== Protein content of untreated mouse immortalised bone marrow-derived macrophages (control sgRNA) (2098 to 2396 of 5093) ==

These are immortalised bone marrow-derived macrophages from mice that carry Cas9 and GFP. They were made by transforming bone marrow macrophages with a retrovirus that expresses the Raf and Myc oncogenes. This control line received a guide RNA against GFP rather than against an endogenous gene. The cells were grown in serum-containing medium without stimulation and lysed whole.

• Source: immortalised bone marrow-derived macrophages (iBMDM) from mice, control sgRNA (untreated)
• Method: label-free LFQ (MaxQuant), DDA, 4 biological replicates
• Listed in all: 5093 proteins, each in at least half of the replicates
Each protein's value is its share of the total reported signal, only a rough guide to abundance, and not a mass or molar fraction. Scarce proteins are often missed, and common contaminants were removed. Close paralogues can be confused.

• Ppp1r9b – Neurabin-2 [Q6R891]	79 ppm
• Ppp1r11 – E3 ubiquitin-protein ligase PPP1R11 [Q8K1L5]	79 ppm
• Phf6 – PHD finger protein 6 [Q9D4J7]	79 ppm
• Uba3 – NEDD8-activating enzyme E1 catalytic subunit [Q8C878]	79 ppm
• Mrpl43 – Large ribosomal subunit protein mL43 [Q99N89]	79 ppm
• Rtn1 – Reticulon-1 [Q8K0T0]	79 ppm
• Mtmr12 – Myotubularin-related protein 12 [Q80TA6]	78 ppm
• Nup188 – Nucleoporin NUP188 [Q6ZQH8]	78 ppm
• Pus10 – tRNA pseudouridine synthase Pus10 [Q9D3U0]	78 ppm
• Smap – Small acidic protein [Q9R0P4]	78 ppm
• Adnp – Activity-dependent neuroprotector homeobox protein [Q9Z103]	78 ppm
• Gpx1 – Glutathione peroxidase 1 [P11352]	78 ppm
• Arl6ip1 – ADP-ribosylation factor-like protein 6-interacting protein 1 [Q9JKW0]	78 ppm
• Dst – Dystonin [Q91ZU6]	78 ppm
• Fech – Ferrochelatase, mitochondrial [P22315]	78 ppm
• Capn5 – Calpain-5 [O08688]	78 ppm
• Bzw1 – eIF5-mimic protein 2 [Q9CQC6]	78 ppm
• Smchd1 – Structural maintenance of chromosomes flexible hinge domain-containing protein 1 [Q6P5D8]	78 ppm
• Mrps31 – Small ribosomal subunit protein mS31 [Q61733]	78 ppm
• Tanc1 – Protein TANC1 [Q0VGY8]	78 ppm
• Dhfr – Dihydrofolate reductase [P00375]	78 ppm
• Gopc – Golgi-associated PDZ and coiled-coil motif-containing protein [Q8BH60]	78 ppm
• Adam17 – Disintegrin and metalloproteinase domain-containing protein 17 [Q9Z0F8]	78 ppm
• Gnpnat1 – Glucosamine 6-phosphate N-acetyltransferase [Q9JK38]	78 ppm
• Nbeal2 – Neurobeachin-like protein 2 [Q6ZQA0]	78 ppm
• Dgcr8 – Microprocessor complex subunit DGCR8 [Q9EQM6]	78 ppm
• Traf6 – TNF receptor-associated factor 6 [P70196]	77 ppm
• Naa10 – N-alpha-acetyltransferase 10 [Q9QY36]	77 ppm
• Pccb – Propionyl-CoA carboxylase beta chain, mitochondrial [Q99MN9]	77 ppm
• Wipf1 – WAS/WASL-interacting protein family member 1 [Q8K1I7]	77 ppm
• Ppp4r3a – Serine/threonine-protein phosphatase 4 regulatory subunit 3A [Q6P2K6]	77 ppm
• Nkrf – NF-kappa-B-repressing factor [Q8BY02]	77 ppm
• Myo1f – Unconventional myosin-If [P70248]	77 ppm
• Nub1 – NEDD8 ultimate buster 1 [P54729]	77 ppm
• Nucb2 – Nucleobindin-2 [P81117]	77 ppm
• Bnip2 – BCL2/adenovirus E1B 19 kDa protein-interacting protein 2 [O54940]	77 ppm
• Sbds – Ribosome maturation protein SBDS [P70122]	77 ppm
• Znf638 – Zinc finger protein 638 [Q61464]	77 ppm
• Crot – Peroxisomal carnitine O-octanoyltransferase [Q9DC50]	77 ppm
• Setd7 – Histone-lysine N-methyltransferase SETD7 [Q8VHL1]	77 ppm
• Glrx – Glutaredoxin-1 [Q9QUH0]	77 ppm
• Utp6 – U3 small nucleolar RNA-associated protein 6 homolog [Q8VCY6]	77 ppm
• Fhod1 – FH1/FH2 domain-containing protein 1 [Q6P9Q4]	76 ppm
• Ube2j1 – Ubiquitin-conjugating enzyme E2 J1 [Q9JJZ4]	76 ppm
• Bag3 – BAG family molecular chaperone regulator 3 [Q9JLV1]	76 ppm
• Pgrmc2 – Membrane-associated progesterone receptor component 2 [Q80UU9]	76 ppm
• Pmf1 – Polyamine-modulated factor 1 [Q9CPV5]	76 ppm
• Bag2 – BAG family molecular chaperone regulator 2 [Q91YN9]	76 ppm
• Gpkow – G-patch domain and KOW motifs-containing protein [Q56A08]	76 ppm
• Morc3 – MORC family CW-type zinc finger protein 3 [F7BJB9]	76 ppm
• Usp9x – Ubiquitin carboxyl-terminal hydrolase 9X [P70398]	76 ppm
• Ubl7 – Ubiquitin-like protein 7 [Q91W67]	76 ppm
• Parp2 – Poly [ADP-ribose] polymerase 2 [O88554]	76 ppm
• Aasdhppt – L-aminoadipate-semialdehyde dehydrogenase-phosphopantetheinyl transferase [Q9CQF6]	76 ppm
• Nup107 – Nuclear pore complex protein Nup107 [Q8BH74]	76 ppm
• Nsun5 – 28S rRNA (cytosine-C(5))-methyltransferase [Q8K4F6]	76 ppm
• Ppp6r2 – Serine/threonine-protein phosphatase 6 regulatory subunit 2 [Q8R3Q2]	76 ppm
• Vps18 – Vacuolar protein sorting-associated protein 18 homolog [Q8R307]	76 ppm
• Scpep1 – Retinoid-inducible serine carboxypeptidase [Q920A5]	76 ppm
• Brd4 – Bromodomain-containing protein 4 [Q9ESU6]	76 ppm
• Xpo6 – Exportin-6 [Q924Z6]	76 ppm
• Scamp3 – Secretory carrier-associated membrane protein 3 [O35609]	76 ppm
• Usp25 – Ubiquitin carboxyl-terminal hydrolase 25 [P57080]	76 ppm
• Stx7 – Syntaxin-7 [O70439]	76 ppm
• Klc1 – Kinesin light chain 1 [O88447]	76 ppm
• Top2a – DNA topoisomerase 2-alpha [Q01320]	76 ppm
• Ppig – Peptidyl-prolyl cis-trans isomerase G [A2AR02]	76 ppm
• Atp5pf – ATP synthase peripheral stalk subunit F6, mitochondrial [P97450]	75 ppm
• Ddt – D-dopachrome decarboxylase [O35215]	75 ppm
• Tor1a – Torsin-1A [Q9ER39]	75 ppm
• Pdlim2 – PDZ and LIM domain protein 2 [Q8R1G6]	75 ppm
• Pdlim5 – PDZ and LIM domain protein 5 [Q8CI51]	75 ppm
• Rpap3 – RNA polymerase II-associated protein 3 [Q9D706]	75 ppm
• Tex10 – Testis-expressed protein 10 [Q3URQ0]	75 ppm
• Abca1 – Phospholipid-transporting ATPase ABCA1 [P41233]	75 ppm
• Ndufs1 – NADH-ubiquinone oxidoreductase 75 kDa subunit, mitochondrial [Q91VD9]	75 ppm
• Cwc15 – Spliceosome-associated protein CWC15 homolog [Q9JHS9]	75 ppm
• Ecd – Protein ecdysoneless homolog [Q9CS74]	75 ppm
• Cdc40 – Pre-mRNA-processing factor 17 [Q9DC48]	75 ppm
• Cetn3 – Centrin-3 [O35648]	74 ppm
• Mix23 – Protein MIX23 [Q8R3Q6]	74 ppm
• Trip12 – E3 ubiquitin-protein ligase TRIP12 [G5E870]	74 ppm
• Gbp7 – Guanylate-binding protein 7 [Q91Z40]	74 ppm
• Rab3gap1 – Rab3 GTPase-activating protein catalytic subunit [Q80UJ7]	74 ppm
• Qtrt2 – Queuine tRNA-ribosyltransferase accessory subunit 2 [B8ZXI1]	74 ppm
• Amfr – E3 ubiquitin-protein ligase AMFR [Q9R049]	74 ppm
• Ppp6r1 – Serine/threonine-protein phosphatase 6 regulatory subunit 1 [Q7TSI3]	74 ppm
• Acap2 – Arf-GAP with coiled-coil, ANK repeat and PH domain-containing protein 2 [Q6ZQK5]	74 ppm
• Gcdh – Glutaryl-CoA dehydrogenase, mitochondrial [Q60759]	74 ppm
• Nop53 – Ribosome biogenesis protein NOP53 [Q8BK35]	74 ppm
• Rbm33 – RNA-binding protein 33 [Q9CXK9]	74 ppm
• Flnc – Filamin-C [Q8VHX6]	74 ppm
• Tp53bp1 – TP53-binding protein 1 [P70399]	74 ppm
• Kif3b – Kinesin-like protein KIF3B [Q61771]	74 ppm
• Mapre2 – Microtubule-associated protein RP/EB family member 2 [Q8R001]	74 ppm
• Siae – Sialate O-acetylesterase [P70665]	74 ppm
• Ccdc134 – Coiled-coil domain-containing protein 134 [Q8C7V8]	74 ppm
• Arid1a – AT-rich interactive domain-containing protein 1A [A2BH40]	74 ppm
• Hacd3 – Very-long-chain (3R)-3-hydroxyacyl-CoA dehydratase 3 [Q8K2C9]	73 ppm
• Hirip3 – HIRA-interacting protein 3 [Q8BLH7]	73 ppm
• Lamp1 – Lysosome-associated membrane glycoprotein 1 [P11438]	73 ppm
• Zdhhc13 – Palmitoyltransferase ZDHHC13 [Q9CWU2]	73 ppm
• Pcf11 – Pre-mRNA cleavage complex 2 protein Pcf11 [G3X9Z4]	73 ppm
• Stx16 – Syntaxin-16 [Q8BVI5]	73 ppm
• Dok2 – Docking protein 2 [O70469]	73 ppm
• Chmp4b – Charged multivesicular body protein 4b [Q9D8B3]	73 ppm
• Fcho2 – F-BAR domain only protein 2 [Q3UQN2]	73 ppm
• Pcyt2 – Ethanolamine-phosphate cytidylyltransferase [Q922E4]	73 ppm
• Mtr – Methionine synthase [A6H5Y3]	73 ppm
• Itsn2 – Intersectin-2 [Q9Z0R6]	73 ppm
• Acadvl – Very long-chain specific acyl-CoA dehydrogenase, mitochondrial [P50544]	73 ppm
• Psen1 – Presenilin-1 [P49769]	73 ppm
• Aatf – Protein AATF [Q9JKX4]	73 ppm
• Tbrg4 – FAST kinase domain-containing protein 4 [Q91YM4]	73 ppm
• Gtf2f1 – General transcription factor IIF subunit 1 [Q3THK3]	73 ppm
• Eepd1 – Endonuclease/exonuclease/phosphatase family domain-containing protein 1 [Q3TGW2]	73 ppm
• Eri1 – 3'-5' exoribonuclease 1 [Q7TMF2]	72 ppm
• Cdc20 – Cell division cycle protein 20 homolog [Q9JJ66]	72 ppm
• Chp1 – Calcineurin B homologous protein 1 [P61022]	72 ppm
• Pnpo – Pyridoxine-5'-phosphate oxidase [Q91XF0]	72 ppm
• Parp10 – Protein mono-ADP-ribosyltransferase PARP10 [Q8CIE4]	72 ppm
• Nfkb2 – Nuclear factor NF-kappa-B p100 subunit [Q9WTK5]	72 ppm
• Yme1l1 – ATP-dependent zinc metalloprotease YME1L1 [O88967]	72 ppm
• Pstpip1 – Proline-serine-threonine phosphatase-interacting protein 1 [P97814]	72 ppm
• Ndufa10 – NADH dehydrogenase [ubiquinone] 1 alpha subcomplex subunit 10, mitochondrial [Q99LC3]	72 ppm
• Lsm12 – Protein LSM12 [Q9D0R8]	72 ppm
• Ciao2a – Cytosolic iron-sulfur assembly component 2A [Q9DCL2]	72 ppm
• Prpf39 – Pre-mRNA-processing factor 39 [Q8K2Z2]	72 ppm
• Eif2b2 – Translation initiation factor eIF2B subunit beta [Q99LD9]	71 ppm
• Tcf25 – Ribosome quality control complex subunit TCF25 [Q8R3L2]	71 ppm
• Rbm28 – RNA-binding protein 28 [Q8CGC6]	71 ppm
• Dus3l – tRNA-dihydrouridine(47) synthase [NAD(P)(+)]-like [Q91XI1]	71 ppm
• Slirp – SRA stem-loop-interacting RNA-binding protein, mitochondrial [Q9D8T7]	71 ppm
• Oxct1 – Succinyl-CoA:3-ketoacid coenzyme A transferase 1, mitochondrial [Q9D0K2]	71 ppm
• Fam32a – Protein FAM32A [Q9CR80]	71 ppm
• Anapc1 – Anaphase-promoting complex subunit 1 [P53995]	71 ppm
• Med28 – Mediator of RNA polymerase II transcription subunit 28 [Q920D3]	71 ppm
• Nup93 – Nuclear pore complex protein Nup93 [Q8BJ71]	71 ppm
• Xpo4 – Exportin-4 [Q9ESJ0]	71 ppm
• Pip4k2c – Phosphatidylinositol 5-phosphate 4-kinase type-2 gamma [Q91XU3]	71 ppm
• Anapc5 – Anaphase-promoting complex subunit 5 [Q8BTZ4]	71 ppm
• Eci1 – Enoyl-CoA delta isomerase 1, mitochondrial [P42125]	71 ppm
• Nab2 – NGFI-A-binding protein 2 [Q61127]	71 ppm
• Nol8 – Nucleolar protein 8 [Q3UHX0]	71 ppm
• Parp9 – Protein mono-ADP-ribosyltransferase PARP9 [Q8CAS9]	71 ppm
• Slc7a5 – Large neutral amino acids transporter small subunit 1 [Q9Z127]	71 ppm
• Prpf18 – Pre-mRNA-splicing factor 18 [Q8BM39]	71 ppm
• Atp5me – ATP synthase F(0) complex subunit e, mitochondrial [Q06185]	71 ppm
• Letm1 – Mitochondrial proton/calcium exchanger protein [Q9Z2I0]	71 ppm
• Il1rn – Interleukin-1 receptor antagonist protein [P25085]	71 ppm
• Bacc1 – BPTF-associated chromatin complex component 1 [Q9DCT6]	71 ppm
• Ptcd2 – Pentatricopeptide repeat-containing protein 2, mitochondrial [Q8R3K3]	71 ppm
• Mrpl49 – Large ribosomal subunit protein mL49 [Q9CQ40]	70 ppm
• Ccnt1 – Cyclin-T1 [Q9QWV9]	70 ppm
• Pex39 – Peroxisomal biogenesis factor 39 [Q9D727]	70 ppm
• Kti12 – Protein KTI12 homolog [Q9D1R2]	70 ppm
• Ppil3 – Peptidyl-prolyl cis-trans isomerase-like 3 [Q9D6L8]	70 ppm
• Smpd4 – Sphingomyelin phosphodiesterase 4 [Q6ZPR5]	70 ppm
• Rpp40 – Ribonuclease P protein subunit p40 [Q8R1F9]	70 ppm
• Ciao2b – Cytosolic iron-sulfur assembly component 2B [Q9D187]	70 ppm
• Arsa – Arylsulfatase A [P50428]	70 ppm
• Mrm1 – rRNA methyltransferase 1, mitochondrial [Q99J25]	70 ppm
• Exosc1 – Exosome complex component CSL4 [Q9DAA6]	70 ppm
• Dync1li2 – Cytoplasmic dynein 1 light intermediate chain 2 [Q6PDL0]	70 ppm
• Adam8 – Disintegrin and metalloproteinase domain-containing protein 8 [Q05910]	70 ppm
• Madd – MAP kinase-activating death domain protein [Q80U28]	70 ppm
• Kpna4 – Importin subunit alpha-3 [O35343]	70 ppm
• Pacsin2 – Protein kinase C and casein kinase substrate in neurons protein 2 [Q9WVE8]	70 ppm
• Chd1 – Chromodomain-helicase-DNA-binding protein 1 [P40201]	70 ppm
• Cenpv – Centromere protein V [Q9CXS4]	70 ppm
• Sting1 – Stimulator of interferon genes protein [Q3TBT3]	70 ppm
• Hibch – 3-hydroxyisobutyryl-CoA hydrolase, mitochondrial [Q8QZS1]	70 ppm
• Arfgap1 – ADP-ribosylation factor GTPase-activating protein 1 [Q9EPJ9]	70 ppm
• Rps19bp1 – Active regulator of SIRT1 [Q8C6B9]	69 ppm
• Snrpc – U1 small nuclear ribonucleoprotein C [Q62241]	69 ppm
• Exoc1 – Exocyst complex component 1 [Q8R3S6]	69 ppm
• Kifc1 – Kinesin-like protein KIFC1 [Q9QWT9]	69 ppm
• Zc3h4 – Zinc finger CCCH domain-containing protein 4 [Q6ZPZ3]	69 ppm
• Ube2z – Ubiquitin-conjugating enzyme E2 Z [Q3UE37]	69 ppm
• Msra – Mitochondrial peptide methionine sulfoxide reductase [Q9D6Y7]	69 ppm
• Zfp36l2 – mRNA decay activator protein ZFP36L2 [P23949]	69 ppm
• Slc16a1 – Monocarboxylate transporter 1 [P53986]	69 ppm
• Acot2/Acot1 – Acyl-coenzyme A thioesterase 2, mitochondrial [Q9QYR9]	69 ppm
• Fosl1 – Fos-related antigen 1 [P48755]	69 ppm
• Keap1 – Kelch-like ECH-associated protein 1 [Q9Z2X8]	69 ppm
• Rab9a – Ras-related protein Rab-9A [Q9R0M6]	69 ppm
• Kat7 – Histone acetyltransferase KAT7 [Q5SVQ0]	69 ppm
• Ppp4r2 – Serine/threonine-protein phosphatase 4 regulatory subunit 2 [Q0VGB7]	69 ppm
• Ppp1r12a – Protein phosphatase 1 regulatory subunit 12A [Q9DBR7]	69 ppm
• Anp32e – Acidic leucine-rich nuclear phosphoprotein 32 family member E [P97822]	69 ppm
• Rprd2 – Regulation of nuclear pre-mRNA domain-containing protein 2 [Q6NXI6]	68 ppm
• Trafd1 – TRAF-type zinc finger domain-containing protein 1 [Q3UDK1]	68 ppm
• Sin3a – Paired amphipathic helix protein Sin3a [Q60520]	68 ppm
• Hadh – Hydroxyacyl-coenzyme A dehydrogenase, mitochondrial [Q61425]	68 ppm
• Rbbp5 – Retinoblastoma-binding protein 5 [Q8BX09]	68 ppm
• Nup214 – Nuclear pore complex protein Nup214 [Q80U93]	68 ppm
• Vps26b – Vacuolar protein sorting-associated protein 26B [Q8C0E2]	68 ppm
• Polr2d – DNA-directed RNA polymerase II subunit RPB4 [Q9D7M8]	68 ppm
• Map4k4 – Mitogen-activated protein kinase kinase kinase kinase 4 [P97820]	68 ppm
• Nipsnap2 – Protein NipSnap homolog 2 [O55126]	68 ppm
• Vps33a – Vacuolar protein sorting-associated protein 33A [Q9D2N9]	68 ppm
• Tipin – TIMELESS-interacting protein [Q91WA1]	68 ppm
• Eif2d – Eukaryotic translation initiation factor 2D [Q61211]	68 ppm
• Scyl1 – N-terminal kinase-like protein [Q9EQC5]	68 ppm
• Suz12 – Polycomb protein Suz12 [Q80U70]	68 ppm
• Pld4 – 5'-3' exonuclease PLD4 [Q8BG07]	68 ppm
• Dhx36 – ATP-dependent DNA/RNA helicase DHX36 [Q8VHK9]	68 ppm
• Ubxn6 – UBX domain-containing protein 6 [Q99PL6]	68 ppm
• Cul3 – Cullin-3 [Q9JLV5]	68 ppm
• Ptpn9 – Tyrosine-protein phosphatase non-receptor type 9 [O35239]	68 ppm
• Prkci – Protein kinase C iota type [Q62074]	68 ppm
• Tspo – Translocator protein [P50637]	68 ppm
• Stub1 – E3 ubiquitin-protein ligase CHIP [Q9WUD1]	68 ppm
• Prrc1 – Protein PRRC1 [Q3UPH1]	68 ppm
• Gemin7 – Gem-associated protein 7 [Q9CWY4]	68 ppm
• Peak1 – Inactive tyrosine-protein kinase PEAK1 [Q69Z38]	67 ppm
• Txn2 – Thioredoxin, mitochondrial [P97493]	67 ppm
• Ipo9 – Importin-9 [Q91YE6]	67 ppm
• Cisd3 – CDGSH iron-sulfur domain-containing protein 3, mitochondrial [B1AR13]	67 ppm
• Prex1 – Phosphatidylinositol 3,4,5-trisphosphate-dependent Rac exchanger 1 protein [Q69ZK0]	67 ppm
• Smyd3 – Histone-lysine N-methyltransferase SMYD3 [Q9CWR2]	67 ppm
• Foxk1 – Forkhead box protein K1 [P42128]	67 ppm
• Naxe – NAD(P)H-hydrate epimerase [Q8K4Z3]	67 ppm
• Mepce – 7SK snRNA methylphosphate capping enzyme [Q8K3A9]	67 ppm
• FAM120A – Constitutive coactivator of PPAR-gamma-like protein 1 [Q6A0A9]	67 ppm
• Rad21 – Double-strand-break repair protein rad21 homolog [Q61550]	67 ppm
• Plp2 – Proteolipid protein 2 [Q9R1Q7]	67 ppm
• Smc1a – Structural maintenance of chromosomes protein 1A [Q9CU62]	67 ppm
• Acsf3 – Malonate--CoA ligase ACSF3, mitochondrial [Q3URE1]	67 ppm
• Tsfm – Elongation factor Ts, mitochondrial [Q9CZR8]	67 ppm
• Rftn1 – Raftlin [Q6A0D4]	67 ppm
• Golga3 – Golgin subfamily A member 3 [P55937]	67 ppm
• Atrx – Transcriptional regulator ATRX [Q61687]	67 ppm
• Pip4k2b – Phosphatidylinositol 5-phosphate 4-kinase type-2 beta [Q80XI4]	67 ppm
• Rragc – Ras-related GTP-binding protein C [Q99K70]	67 ppm
• Clip1 – CAP-Gly domain-containing linker protein 1 [Q922J3]	66 ppm
• Meaf6 – Chromatin modification-related protein MEAF6 [Q2VPQ9]	66 ppm
• Ube2q1 – Ubiquitin-conjugating enzyme E2 Q1 [Q7TSS2]	66 ppm
• Itgb5 – Integrin beta-5 [O70309]	66 ppm
• Vdac3 – Non-selective voltage-gated ion channel VDAC3 [Q60931]	66 ppm
• Znrf2 – E3 ubiquitin-protein ligase ZNRF2 [Q71FD5]	66 ppm
• Peds1 – Plasmanylethanolamine desaturase 1 [Q99LQ7]	66 ppm
• Git2 – ARF GTPase-activating protein GIT2 [Q9JLQ2]	66 ppm
• Q91WD4 – UPF0415 protein C7orf25 homolog	66 ppm
• Cdca7l – Cell division cycle-associated 7-like protein [Q922M5]	66 ppm
• Tkfc – Triokinase/FMN cyclase [Q8VC30]	66 ppm
• Cnot1 – CCR4-NOT transcription complex subunit 1 [Q6ZQ08]	66 ppm
• Ktn1 – Kinectin [Q61595]	66 ppm
• Atp6v1h – V-type proton ATPase subunit H [Q8BVE3]	66 ppm
• Pold1 – DNA polymerase delta catalytic subunit [P52431]	66 ppm
• Rbm12 – RNA-binding protein 12 [Q8R4X3]	66 ppm
• Tbcd – Tubulin-specific chaperone D [Q8BYA0]	66 ppm
• Ptpmt1 – Phosphatidylglycerophosphatase and protein-tyrosine phosphatase 1 [Q66GT5]	66 ppm
• Llph – Protein LLP homolog [Q9D945]	66 ppm
• Casc3 – Protein CASC3 [Q8K3W3]	66 ppm
• Hectd3 – E3 ubiquitin-protein ligase HECTD3 [Q3U487]	66 ppm
• Uimc1 – BRCA1-A complex subunit RAP80 [Q5U5Q9]	65 ppm
• Gpd1l – Glycerol-3-phosphate dehydrogenase 1-like protein [Q3ULJ0]	65 ppm
• Eif2ak2 – Interferon-induced, double-stranded RNA-activated protein kinase [Q03963]	65 ppm
• Mrpl15 – Large ribosomal subunit protein uL15m [Q9CPR5]	65 ppm
• Mipep – Mitochondrial intermediate peptidase [A6H611]	65 ppm
• Myo5a – Unconventional myosin-Va [Q99104]	65 ppm
• Tbk1 – Serine/threonine-protein kinase TBK1 [Q9WUN2]	65 ppm
• Fads2 – Acyl-CoA 6-desaturase [Q9Z0R9]	65 ppm
• Sirt2 – NAD-dependent protein deacetylase sirtuin-2 [Q8VDQ8]	65 ppm
• Fxn – Frataxin, mitochondrial [O35943]	65 ppm
• Lrrc40 – Leucine-rich repeat-containing protein 40 [Q9CRC8]	65 ppm
• Senp3 – Sentrin-specific protease 3 [Q9EP97]	65 ppm
• Sumo1 – Small ubiquitin-related modifier 1 [P63166]	65 ppm
• Nol12 – Nucleolar protein 12 [Q8BG17]	65 ppm
• Brpf1 – Peregrin [B2RRD7]	65 ppm
• Wac – WW domain-containing adapter protein with coiled-coil [Q924H7]	65 ppm
• Mgat2 – Alpha-1,6-mannosyl-glycoprotein 2-beta-N-acetylglucosaminyltransferase [Q921V5]	65 ppm
• Dnajb6 – DnaJ homolog subfamily B member 6 [O54946]	65 ppm
• Chid1 – Chitinase domain-containing protein 1 [Q922Q9]	65 ppm
• Bles03 – UPF0696 protein C11orf68 homolog [Q8VD62]	65 ppm
• Map2 – Microtubule-associated protein 2 [P20357]	64 ppm
• Snx4 – Sorting nexin-4 [Q91YJ2]	64 ppm
• Cnih4 – Protein cornichon homolog 4 [Q9CX13]	64 ppm
• Rrp8 – Ribosomal RNA-processing protein 8 [Q9DB85]	64 ppm
• Klc4 – Kinesin light chain 4 [Q9DBS5]	64 ppm
• Gda – Guanine deaminase [Q9R111]	64 ppm
• Mff – Mitochondrial fission factor [Q6PCP5]	64 ppm
• Calcoco1 – Calcium-binding and coiled-coil domain-containing protein 1 [Q8CGU1]	64 ppm
• Itpr1 – Inositol 1,4,5-trisphosphate-gated calcium channel ITPR1 [P11881]	64 ppm
• Zfyve19 – Abscission/NoCut checkpoint regulator [Q9DAZ9]	64 ppm
• Ssu72 – RNA polymerase II subunit A C-terminal domain phosphatase SSU72 [Q9CY97]	64 ppm
• Commd8 – COMM domain-containing protein 8 [Q9CZG3]	64 ppm
• Vps13c – Intermembrane lipid transfer protein VPS13C [Q8BX70]	64 ppm
• Mtor – Serine/threonine-protein kinase mTOR [Q9JLN9]	64 ppm
• Sf3b4 – Splicing factor 3B subunit 4 [Q8QZY9]	64 ppm
• Lsm8 – U6 snRNA-associated Sm-like protein LSm8 [Q6ZWM4]	64 ppm
• Dmxl1 – DmX-like protein 1 [Q6PNC0]	64 ppm
• Dis3l2 – DIS3-like exonuclease 2 [Q8CI75]	64 ppm
• Mrto4 – mRNA turnover protein 4 homolog [Q9D0I8]	64 ppm
• Cdk14 – Cyclin-dependent kinase 14 [O35495]	64 ppm
• Znhit3 – Zinc finger HIT domain-containing protein 3 [Q9CQK1]	64 ppm
• Ylpm1 – YLP motif-containing protein 1 [Q9R0I7]	64 ppm
• Zng1 – Zinc-regulated GTPase metalloprotein activator 1 [Q8VEH6]	64 ppm